## Metabolite changes in Plasmodium falciparum-infected red blood cells treated with atovaquone (HILIC positive mode)

Magnet-purified trophozoite-stage P. falciparum 3D7 parasites in human red blood cells were treated for 5 h with atovaquone or with the DMSO vehicle. Atovaquone inhibits the parasite mitochondrial cytochrome bc1 complex. This starves dihydroorotate dehydrogenase of the ubiquinone it needs, stalling de novo pyrimidine synthesis, which the parasite depends on.

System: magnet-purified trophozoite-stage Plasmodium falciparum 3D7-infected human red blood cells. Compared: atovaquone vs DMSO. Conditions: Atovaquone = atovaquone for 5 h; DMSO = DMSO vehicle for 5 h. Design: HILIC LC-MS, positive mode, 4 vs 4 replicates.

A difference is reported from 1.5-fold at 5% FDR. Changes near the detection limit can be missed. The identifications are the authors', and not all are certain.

Of 316 compounds compared, 1 was higher and none lower in “Atovaquone” than in “DMSO”.

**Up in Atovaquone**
  N-Carbamoylaspartic acid	56×, 4/4 agree, q=0.0001

N-carbamoylaspartic acid rises roughly 56-fold; it lies upstream of the dihydroorotate dehydrogenase step that atovaquone indirectly blocks.